CHLRE_01g016514v5 Dihydrolipoyl dehydrogenase, Chlamydomonas reinhardtii

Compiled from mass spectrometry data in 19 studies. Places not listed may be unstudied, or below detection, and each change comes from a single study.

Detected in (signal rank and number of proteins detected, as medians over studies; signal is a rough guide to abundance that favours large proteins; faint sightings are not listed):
cultured cells; rank 270 of 2300 (15 studies, middle half 230 to 310)

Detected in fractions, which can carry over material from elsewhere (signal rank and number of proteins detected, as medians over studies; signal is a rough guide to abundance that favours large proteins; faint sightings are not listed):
cultured cells, thylakoid membranes; rank 300 of 1300 (1 study)
cultured cells, thylakoids; rank 440 of 2200 (1 study)
cultured cells, membranes; rank 450 of 1800 (1 study)

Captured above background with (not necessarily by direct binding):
uL5c-HA pull-down vs untagged control, both at 25 °C [anti-HA pull-downs of plastid ribosomes (uL5c-HA) from Chlamydomonas reinhardtii CC-1690 cells vs anti-HA pull-downs from Chlamydomonas reinhardtii CC-1690 cells without HA-tagged protein]: 10-fold (n=3)
uL5c-HA pull-down vs untagged control, both after 15 min at 40 °C [anti-HA pull-downs of plastid ribosomes (uL5c-HA) from Chlamydomonas reinhardtii CC-1690 cells vs anti-HA pull-downs from Chlamydomonas reinhardtii CC-1690 cells without HA-tagged protein]: 5.1-fold (n=3)